Proteins co-purifying with Flag-tagged CDR1 from human HEK293T cells compared with parental-cell anti-FLAG pull-downs

CDR1 (cerebellar degeneration-related antigen 1) is a little-studied protein encoded antisense to the circular RNA CDR1as, and the study links it to metastasis and anoikis resistance in lung squamous carcinoma. To find its binding partners, Flag-CDR1 was stably expressed in human HEK293T cells and pulled down from mild detergent lysates with anti-FLAG beads. The comparison group is the same anti-FLAG pull-down done on parental HEK293T cells that express no Flag-tagged protein.

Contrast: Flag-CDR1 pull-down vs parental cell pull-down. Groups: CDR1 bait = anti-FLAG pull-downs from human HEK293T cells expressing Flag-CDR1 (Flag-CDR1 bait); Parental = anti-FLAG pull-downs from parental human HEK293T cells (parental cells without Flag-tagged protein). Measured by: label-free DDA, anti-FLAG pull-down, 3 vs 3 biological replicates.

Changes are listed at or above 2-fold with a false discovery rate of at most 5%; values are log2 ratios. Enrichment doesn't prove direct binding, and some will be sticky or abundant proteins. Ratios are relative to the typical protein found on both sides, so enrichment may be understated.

Of 780 proteins tested, 63 were enriched.

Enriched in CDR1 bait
Gene name,Protein id,Protein,Log2 fold change,Same direction in
TRAPPC3,O43617,Trafficking protein particle complex subunit 3,+4.5,3/3
HUWE1,Q7Z6Z7,E3 ubiquitin-protein ligase HUWE1,+4.0,3/3
ATP2A2,P16615,Sarcoplasmic/endoplasmic reticulum calcium ATPase 2,+4.0,3/3
PHB2,Q99623,Prohibitin-2,+3.5,3/3
UBA52/RPS27A/UBB/…,P62987,Ubiquitin-ribosomal protein eL40 fusion protein,+3.5,3/3
STT3A,P46977,Dolichyl-diphosphooligosaccharide--protein glycosyltransferase subunit STT3A,+3.1,3/3
TECR,Q9NZ01,Very-long-chain enoyl-CoA reductase,+3.1,3/3
HACD3,Q9P035,Very-long-chain (3R)-3-hydroxyacyl-CoA dehydratase 3,+3.0,3/3
RPN1,P04843,Dolichyl-diphosphooligosaccharide--protein glycosyltransferase subunit 1,+2.9,3/3
SLC3A2,P08195,Amino acid transporter heavy chain SLC3A2,+2.8,3/3
VDAC2,P45880,Non-selective voltage-gated ion channel VDAC2,+2.8,3/3
FANCI,Q9NVI1,Fanconi anemia group I protein,+2.3,3/3
SLC1A5,Q15758,Neutral amino acid transporter B(0),+2.2,3/3
ACADVL,P49748,"Very long-chain specific acyl-CoA dehydrogenase, mitochondrial",+2.2,3/3
ATP5F1B,P06576,"ATP synthase F(1) complex subunit beta, mitochondrial",+2.0,3/3
EMD,P50402,Emerin,+1.9,3/3
DDOST,P39656,Dolichyl-diphosphooligosaccharide--protein glycosyltransferase 48 kDa subunit,+1.8,3/3
SEC22B,O75396,Vesicle-trafficking protein SEC22b,+1.8,3/3
XPO1,O14980,Exportin-1,+1.7,3/3
ERLIN2,O94905,Erlin-2,+1.7,3/3
SLC7A5,Q01650,Large neutral amino acids transporter small subunit 1,+1.6,3/3
IPO7,O95373,Importin-7,+1.5,3/3
SPTLC1,O15269,Serine palmitoyltransferase 1,+1.5,3/3
MYO6,Q9UM54,Unconventional myosin-VI,+1.5,3/3
XPO5,Q9HAV4,Exportin-5,+1.3,3/3
ARCN1,P48444,Coatomer subunit delta,+1.3,3/3
AP1B1,Q10567,AP-1 complex subunit beta-1,+1.3,3/3
IQGAP2,Q13576,Ras GTPase-activating-like protein IQGAP2,+1.3,3/3
CBR1,P16152,Carbonyl reductase [NADPH] 1,+1.3,3/3
XPOT,O43592,Exportin-T,+1.2,3/3
COPA,P53621,Coatomer subunit alpha,+1.2,3/3
ARF4,P18085,ADP-ribosylation factor 4,+1.2,3/3
MCM3,P25205,DNA replication licensing factor MCM3,+1.1,3/3
CLTC,Q00610,Clathrin heavy chain 1,+1.1,3/3
CAMSAP3,Q9P1Y5,Calmodulin-regulated spectrin-associated protein 3,+1.1,3/3
LRPPRC,P42704,"Leucine-rich PPR motif-containing protein, mitochondrial",+1.1,3/3
VCP,P55072,Transitional endoplasmic reticulum ATPase,+1.1,3/3
CSE1L,P55060,Exportin-2,+1.1,3/3
GCN1,Q92616,Stalled ribosome sensor GCN1,+1.1,3/3
ATP5F1C,P36542,"ATP synthase F(1) complex subunit gamma, mitochondrial",+1.0,3/3
PSMA4,P25789,Proteasome subunit alpha type-4,+1.0,3/3

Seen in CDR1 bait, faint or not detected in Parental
Gene,Protein id,Name,Replicates detected
CDR1,P51861,Cerebellar degeneration-related antigen 1,3/3
AP1G1,O43747,AP-1 complex subunit gamma-1,3/3
SLC16A1,P53985,Monocarboxylate transporter 1,3/3
SLC27A4,Q6P1M0,Long-chain fatty acid transport protein 4,3/3
ATP1A1,P05023,Sodium/potassium-transporting ATPase subunit alpha-1,3/3
TRIM24,O15164,Transcription intermediary factor 1-alpha,3/3
SURF4,O15260,Surfeit locus protein 4,3/3
AP1S1,P61966,AP-1 complex subunit sigma-1A,3/3
TRIM33,Q9UPN9,E3 ubiquitin-protein ligase TRIM33,3/3
VAPA,Q9P0L0,Vesicle-associated membrane protein-associated protein A,3/3
TRAPPC10,P48553,Trafficking protein particle complex subunit 10,3/3
TRAPPC9,Q96Q05,Trafficking protein particle complex subunit 9,3/3
POMGNT2,Q8NAT1,"Protein O-linked-mannose beta-1,4-N-acetylglucosaminyltransferase 2",3/3
ABCD3,P28288,ATP-binding cassette sub-family D member 3,3/3
ECPAS,Q5VYK3,Proteasome adapter and scaffold protein ECM29,3/3
BCAP31,P51572,B-cell receptor-associated protein 31,3/3
BSG,P35613,Basigin,3/3
TM9SF3,Q9HD45,Transmembrane 9 superfamily member 3,3/3
SPTLC2,O15270,Serine palmitoyltransferase 2,3/3
TRAPPC5,Q8IUR0,Trafficking protein particle complex subunit 5,3/3
AP1G2,O75843,AP-1 complex subunit gamma-like 2,3/3
AP1M1,Q9BXS5,AP-1 complex subunit mu-1,3/3

Secretory-pathway trafficking machinery stands out among the co-purifying proteins: AP-1 adaptor subunits (AP1G1, AP1S1, AP1B1), the coatomer subunit ARCN1, TRAPP complex subunits, SURF4 and SEC22B. Many ER membrane proteins, such as the oligosaccharyltransferase subunits STT3A, RPN1 and DDOST, and mitochondrial proteins such as VDAC2, PHB2 and ATP5F1B are also enriched; these often bind tagged membrane proteins nonspecifically. Pull-downs of an unrelated Flag-tagged protein (HcRED) showed part of the same enrichment, so a comparison against parental cells alone overstates how specific some of these partners are.